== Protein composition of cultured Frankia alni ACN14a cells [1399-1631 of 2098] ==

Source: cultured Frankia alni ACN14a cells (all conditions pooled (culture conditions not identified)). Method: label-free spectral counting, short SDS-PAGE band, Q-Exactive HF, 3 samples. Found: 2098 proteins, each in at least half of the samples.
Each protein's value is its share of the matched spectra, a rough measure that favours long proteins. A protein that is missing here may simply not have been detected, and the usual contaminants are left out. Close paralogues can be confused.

1399. FRAAL6522 Pyridoxamine 5'-phosphate oxidase N-terminal domain-containing protein | 130 ppm
1400. FRAAL1614 Winged helix DNA-binding domain-containing protein | 130 ppm
1401. FRAAL5564 NADPH-dependent FMN reductase | 130 ppm
1402. rluD Pseudouridine synthase | 130 ppm
1403. FRAAL4496 Uncharacterized protein | 130 ppm
1404. FRAAL4742 Flavin-dependent oxidoreductase | 130 ppm
1405. FRAAL0022 Secreted protein | 130 ppm
1406. FRAAL1538 10 kDa chaperonin | 130 ppm
1407. FRAAL0408 DUF35 domain-containing protein | 130 ppm
1408. FRAAL3002 Acyl-CoA thioesterase II | 130 ppm
1409. FRAAL2645 Helicase HerA central domain-containing protein | 120 ppm
1410. FRAAL5054 DAGKc domain-containing protein | 120 ppm
1411. FRAAL6248 O-methyltransferase | 120 ppm
1412. whiA Probable cell division protein WhiA | 120 ppm
1413. FRAAL1885 Integral membrane protein | 120 ppm
1414. FRAAL6065 Uncharacterized protein | 120 ppm
1415. nth Endonuclease III | 120 ppm
1416. FRAAL0953 DUF1269 domain-containing protein | 120 ppm
1417. FRAAL1727 Uncharacterized protein | 120 ppm
1418. FRAAL0946 Uncharacterized protein | 120 ppm
1419. FRAAL6875 N-acetyltransferase domain-containing protein | 120 ppm
1420. FRAAL1248 Glycosyl transferase | 120 ppm
1421. FRAAL5638 Uncharacterized protein | 120 ppm
1422. FRAAL5529 DUF664 domain-containing protein | 120 ppm
1423. FRAAL5475 Metal-dependent hydrolase | 120 ppm
1424. FRAAL5081 non-specific serine/threonine protein kinase | 120 ppm
1425. FRAAL4887 Carboxymethylenebutenolidase (Dienelactone hydrolase) (DLH) | 120 ppm
1426. FRAAL1962 Esterase/lipase/thioesterase | 120 ppm
1427. FRAAL0607 Probable alcohol dehydrogenase AdhA | 120 ppm
1428. FRAAL3895 non-specific serine/threonine protein kinase | 120 ppm
1429. FRAAL2173 Monooxygenase | 120 ppm
1430. mtnA Methylthioribose-1-phosphate isomerase | 120 ppm
1431. FRAAL0572 Hydrolase | 120 ppm
1432. FRAAL1332 Aminoglycoside phosphotransferase domain-containing protein | 120 ppm
1433. FRAAL3687 Uncharacterized protein | 120 ppm
1434. FRAAL6057 Ferritin-like domain-containing protein | 120 ppm
1435. FRAAL4001 DinB-like domain-containing protein | 120 ppm
1436. FRAAL2896 Aldehyde dehydrogenase (Aldehyde dehydrogenase | 120 ppm
1437. FRAAL3382 Trans-aconitate 2-methyltransferase | 120 ppm
1438. rfbC dTDP-4-dehydrorhamnose 3,5-epimerase (dTDP-4-keto-6-deoxyglucose 3,5-epimerase) (dTDP-L-rhamnose synthetase) | 120 ppm
1439. FRAAL4957 Uncharacterized protein | 120 ppm
1440. FRAAL4914 Oxidoreductase molybdopterin-binding domain-containing protein | 120 ppm
1441. FRAAL4134 OmpA-like domain-containing protein | 120 ppm
1442. FRAAL3843 Peptidase M48 domain-containing protein | 120 ppm
1443. FRAAL6100 Lysine decarboxylase family protein | 120 ppm
1444. FRAAL1126 AB hydrolase-1 domain-containing protein | 120 ppm
1445. FRAAL6400 Helix-turn-helix domain-containing protein | 120 ppm
1446. FRAAL2167 Oxidoreductase molybdopterin-binding domain-containing protein | 120 ppm
1447. FRAAL2442 Enoyl CoA dehydratase/isomerase | 120 ppm
1448. metY O-acetylhomoserine sulfhydrylase | 120 ppm
1449. FRAAL5146 VWFA domain-containing protein | 120 ppm
1450. FRAAL0868 Transcriptional regulatory protein TetR family | 120 ppm
1451. FRAAL1141 Uncharacterized protein | 120 ppm
1452. FRAAL0247 Uncharacterized protein | 120 ppm
1453. FRAAL2290 Two-component system response regulator | 120 ppm
1454. FRAAL3292 non-specific serine/threonine protein kinase | 120 ppm
1455. FRAAL0457 Uncharacterized protein | 120 ppm
1456. FRAAL0993 AB hydrolase-1 domain-containing protein | 120 ppm
1457. FRAAL2465 Levansucrase (Beta-D-fructofuranosyl transferase) (Sucrose 6-fructosyl transferase) | 120 ppm
1458. FRAAL2086 Membrane protein | 120 ppm
1459. FRAAL2632 Aldehyde dehydrogenase, an ethanol-utilization protein (Second step) | 120 ppm
1460. FRAAL0273 Dioxygenase | 120 ppm
1461. FRAAL1312 CobQ/CobB/MinD/ParA nucleotide binding domain-containing protein | 120 ppm
1462. FRAAL3761 AsnC-family transcriptional regulator (Partial) | 120 ppm
1463. FRAAL6108 Gfo/Idh/MocA-like oxidoreductase N-terminal domain-containing protein | 120 ppm
1464. lipA Lipoyl synthase | 120 ppm
1465. FRAAL0751 SAM-dependent methyltransferase | 120 ppm
1466. FRAAL5887 Sucrose-6-phosphate hydrolase | 120 ppm
1467. FRAAL0915 Oxidoreductase | 120 ppm
1468. FRAAL0107 TIR domain-containing protein | 120 ppm
1469. FRAAL1171 Secreted protein putative phosphodiesterase domain | 120 ppm
1470. FRAAL3150 Band 7 domain-containing protein | 120 ppm
1471. FRAAL5337 Ring hydroxylating dioxygenase alpha-subunit | 120 ppm
1472. FRAAL6642 Heat shock protein hspR | 120 ppm
1473. FRAAL1867 Uncharacterized protein | 120 ppm
1474. FRAAL3428 TetR-family transcriptional regulator | 120 ppm
1475. FRAAL6067 PD-(D/E)XK endonuclease-like domain-containing protein | 120 ppm
1476. FRAAL1359 Oxidoreductase | 120 ppm
1477. FRAAL2802 Precorrin-6A synthase [deacetylating] | 120 ppm
1478. nadK NAD kinase | 120 ppm
1479. FRAAL1695 Methyltransferase | 120 ppm
1480. FRAAL0809 P-loop ATPase | 110 ppm
1481. FRAAL5686 LytR family Transcriptional regulator | 110 ppm
1482. FRAAL4591 Putative gluconeogenesis factor | 110 ppm
1483. folB 7,8-dihydroneopterin aldolase | 110 ppm
1484. FRAAL4720 TIR domain-containing protein | 110 ppm
1485. mug DNA glycosylase, G/U mismatch-specific | 110 ppm
1486. FRAAL2518 Monooxygenase | 110 ppm
1487. FRAAL1914 Folylpolyglutamate synthase | 110 ppm
1488. purU Formyltetrahydrofolate deformylase | 110 ppm
1489. FRAAL5218 CobQ/CobB/MinD/ParA nucleotide binding domain-containing protein | 110 ppm
1490. FRAAL4942 Phosphate-binding protein of phosphate ABC transporter | 110 ppm
1491. obg GTPase Obg | 110 ppm
1492. pcrA DNA 3'-5' helicase | 110 ppm
1493. FRAAL1512 Nudix hydrolase | 110 ppm
1494. recR Recombination protein RecR | 110 ppm
1495. udgA UDP-glucose 6-dehydrogenase | 110 ppm
1496. FRAAL1259 Oxidoreductase | 110 ppm
1497. FRAAL2915 Oxidoreductase | 110 ppm
1498. FRAAL6750 FHA domain-containing protein | 110 ppm
1499. FRAAL6216 PadR family transcriptional regulator | 110 ppm
1500. FRAAL5750 Uncharacterized protein | 110 ppm
1501. FRAAL5540 UspA domain-containing protein | 110 ppm
1502. aroB 3-dehydroquinate synthase | 110 ppm
1503. FRAAL3664 TNase-like domain-containing protein | 110 ppm
1504. aceA Isocitrate lyase | 110 ppm
1505. FRAAL6737 Metallo-beta-lactamase rhodanese-like domain protein | 110 ppm
1506. FRAAL2130 HIT domain-containing protein | 110 ppm
1507. FRAAL3497 Cyclohex-1-ene-1-carboxylate:CoA ligase | 110 ppm
1508. FRAAL6215 VWFA domain-containing protein | 110 ppm
1509. FRAAL1022 Ferredoxin--NADP reductase | 110 ppm
1510. FRAAL0124 Chitin-binding protein (Partial match) | 110 ppm
1511. hrcA Heat-inducible transcription repressor HrcA | 110 ppm
1512. FRAAL0495 Transglycosylase SLT domain-containing protein | 110 ppm
1513. FRAAL0777 FMN reductase (Sulfate starvation-induced protein 4) (SSI4) | 110 ppm
1514. rsmG Ribosomal RNA small subunit methyltransferase G | 110 ppm
1515. FRAAL4636 Secreted FAD-linked oxidase | 110 ppm
1516. deoA Thymidine phosphorylase | 110 ppm
1517. FRAAL2534 Regulatory protein (AfsR-like protein) | 110 ppm
1518. FRAAL0968 Exopolyphosphatase | 110 ppm
1519. add Adenosine deaminase | 110 ppm
1520. ybeY Endoribonuclease YbeY | 110 ppm
1521. FRAAL3267 Transcriptional regulator | 110 ppm
1522. aroK Shikimate kinase | 110 ppm
1523. FRAAL2402 DNA binding protein | 110 ppm
1524. FRAAL2492 TetR-family transcriptional regulator | 110 ppm
1525. FRAAL3347 LUD domain-containing protein | 110 ppm
1526. pxpA 5-oxoprolinase subunit A | 110 ppm
1527. FRAAL4777 Oxidoreductase | 110 ppm
1528. FRAAL4178 YNCE-like beta-propeller domain-containing protein | 110 ppm
1529. lepA Elongation factor 4 | 110 ppm
1530. FRAAL0837 Uncharacterized protein | 110 ppm
1531. FRAAL3393 Cyclohexanecarboxylate-CoA ligase | 110 ppm
1532. FRAAL0872 Uncharacterized protein | 110 ppm
1533. FRAAL3756 Acyltransferase | 110 ppm
1534. FRAAL3418 Acyl-CoA dehydrogenase | 110 ppm
1535. accC Biotin-dependent 3-methylcrotonyl-coenzyme A carboxylase alpha1 subunit | 110 ppm
1536. FRAAL1491 HTH-type transcriptional regulator | 110 ppm
1537. FRAAL3169 Uncharacterized protein | 110 ppm
1538. FRAAL4781 Acyl-coenzyme A thioesterase THEM4 | 110 ppm
1539. FRAAL4879 Amidohydrolase-related domain-containing protein | 110 ppm
1540. FRAAL0642 Uncharacterized protein | 110 ppm
1541. FRAAL4124 Integral membrane protein | 110 ppm
1542. FRAAL5711 Extradiol ring-cleavage dioxygenase class III enzyme subunit B domain-containing protein | 110 ppm
1543. FRAAL5554 Mycothiol-dependent maleylpyruvate isomerase metal-binding domain-containing protein | 110 ppm
1544. FRAAL5461 Epoxide hydratase | 110 ppm
1545. FRAAL3520 Thioesterase domain-containing protein | 110 ppm
1546. FRAAL5628 Translocation protein TolB | 110 ppm
1547. FRAAL4754 DUF427 domain-containing protein | 110 ppm
1548. FRAAL2863 ABC transport system integral membrane protein | 110 ppm
1549. FRAAL3298 Carveol dehydrogenase ((+)-trans-carveol dehydrogenase) (CDH) | 110 ppm
1550. FRAAL5656 D-amino acid dehydrogenase small subunit | 110 ppm
1551. FRAAL2521 HTH tetR-type domain-containing protein | 110 ppm
1552. FRAAL2133 1-acylglycerol-3-phosphate O-acyltransferase | 110 ppm
1553. folD1 Bifunctional protein FolD 1 | 110 ppm
1554. FRAAL6331 site-specific DNA-methyltransferase (adenine-specific) | 96 ppm
1555. crtD Phytoene dehydrogenase (Phytoene desaturase) | 96 ppm
1556. egtD Histidine N-alpha-methyltransferase | 96 ppm
1557. FRAAL0948 Peroxynitrite isomerase | 96 ppm
1558. FRAAL2795 DUF2889 domain-containing protein | 96 ppm
1559. FRAAL6517 tRNA/RRNA methyltransferase | 96 ppm
1560. FRAAL6818 AB hydrolase-1 domain-containing protein | 96 ppm
1561. ubiD 3-polyprenyl-4-hydroxybenzoate decarboxylase | 96 ppm
1562. FRAAL0119 RNA 2',3'-cyclic phosphodiesterase | 96 ppm
1563. FRAAL1710 ATP/GTP binding protein | 96 ppm
1564. FRAAL4307 Copper resistance protein (Partial match) | 96 ppm
1565. FRAAL5379 ABC transporter ATP-binding protein | 96 ppm
1566. FRAAL0013 RDD domain-containing protein | 96 ppm
1567. FRAAL2310 Uncharacterized protein | 96 ppm
1568. FRAAL5694 Acyl-CoA synthetase (NDP forming) | 96 ppm
1569. FRAAL1751 Two-component system response regulator | 96 ppm
1570. FRAAL6235 Transcriptional regulator (Partial match) | 96 ppm
1571. FRAAL1219 TetR-family transcriptional regulator | 96 ppm
1572. FRAAL3734 YCII-related domain-containing protein | 96 ppm
1573. FRAAL3879 Transcriptional regulator of the TetR family | 96 ppm
1574. FRAAL4757 Aldehyde dehydrogenase | 96 ppm
1575. leuA2 Citramalate synthase | 96 ppm
1576. mnmA tRNA-specific 2-thiouridylase MnmA | 96 ppm
1577. FRAAL6083 Polymerase/histidinol phosphatase N-terminal domain-containing protein | 96 ppm
1578. FRAAL3718 Putative S-adenosyl-L-methionine-dependent methyltransferase FRAAL3718 | 96 ppm
1579. FRAAL6309 Oxidoreductase | 96 ppm
1580. FRAAL6863 MutT/nudix family protein | 96 ppm
1581. FRAAL2735 Endonuclease/exonuclease/phosphatase domain-containing protein | 96 ppm
1582. FRAAL0881 Methyltransferase | 96 ppm
1583. FRAAL3808 Membrane protein | 96 ppm
1584. FRAAL0024 3-demethylubiquinone-9 3-O-methyltransferase | 96 ppm
1585. FRAAL1169 Geranylgeranyl hydrogenase | 96 ppm
1586. FRAAL5087 1-acylglycerol-3-phosphate O-acyltransferase | 96 ppm
1587. FRAAL3426 Short chain dehydrogenase | 96 ppm
1588. FRAAL3565 3-keto-5-aminohexanoate cleavage enzyme | 96 ppm
1589. FRAAL3763 Sugar transport protein (ABC superfamily, membrane) | 96 ppm
1590. FRAAL3406 VOC domain-containing protein | 96 ppm
1591. FRAAL6711 Acetyltransferase, GNAT family | 96 ppm
1592. FRAAL2805 3-hydroxyisobutyryl-CoA hydrolase | 96 ppm
1593. pyrR PyrR bifunctional protein | 96 ppm
1594. FRAAL6859 Transcription regulator PadR N-terminal domain-containing protein | 96 ppm
1595. nucS Endonuclease NucS | 96 ppm
1596. moaE Molybdopterin synthase catalytic subunit 1 | 96 ppm
1597. FRAAL6507 Terpene synthase | 96 ppm
1598. FRAAL0296 Aminocarboxymuconate-semialdehyde decarboxylase | 96 ppm
1599. FRAAL2132 Phosphatidylinositol phosphate synthase | 96 ppm
1600. coaE Dephospho-CoA kinase | 96 ppm
1601. FRAAL4643 Cupin type-2 domain-containing protein | 96 ppm
1602. FRAAL4002 Uridine phosphorylase | 96 ppm
1603. recQ DNA helicase RecQ | 96 ppm
1604. FRAAL3959 Phosphoesterase | 96 ppm
1605. FRAAL4514 Uncharacterized protein | 96 ppm
1606. mca Mycothiol S-conjugate amidase | 96 ppm
1607. FRAAL1255 Nucleotide phosphorylase | 96 ppm
1608. FRAAL5907 histidine kinase | 96 ppm
1609. kdpE Response regulator in two-component regulatory system with KdpD, regulation of potassium translocation (OmpR family) | 96 ppm
1610. FRAAL6564 Fido domain-containing protein | 96 ppm
1611. gmk Guanylate kinase | 96 ppm
1612. FRAAL3537 Fatty acid-CoA racemase | 96 ppm
1613. FRAAL4379 Enoyl-CoA hydratase | 96 ppm
1614. FRAAL3172 Methyltransferase | 96 ppm
1615. FRAAL5339 Conserved integral membrane protein | 96 ppm
1616. FRAAL3795 TetR-family transcriptional regulator | 96 ppm
1617. FRAAL3772 Integral membrane protein | 96 ppm
1618. FRAAL3705 RNA polymerase ECF-subfamily sigma factor | 96 ppm
1619. FRAAL5905 Thiamine-binding protein domain-containing protein | 96 ppm
1620. FRAAL4889 carbonic anhydrase | 96 ppm
1621. FRAAL1870 Glycosyl transferase | 96 ppm
1622. hemC Porphobilinogen deaminase | 96 ppm
1623. FRAAL0646 DUF4139 domain-containing protein | 96 ppm
1624. FRAAL6550 Ion-transporting ATPase | 96 ppm
1625. FRAAL0117 RNA polymerase sigma factor 70 region 4 type 2 domain-containing protein | 96 ppm
1626. dkgA 2,5-diketo-D-gluconate reductase A | 96 ppm
1627. FRAAL0177 Transcriptional regulator (GntR-family) | 96 ppm
1628. FRAAL3999 Pyridoxamine 5'-phosphate oxidase N-terminal domain-containing protein | 96 ppm
1629. FRAAL2150 HTH cro/C1-type domain-containing protein | 96 ppm
1630. FRAAL6702 Putative restriction endonuclease domain-containing protein | 96 ppm
1631. FRAAL4568 ABC transporter, ATP-binding subunit | 96 ppm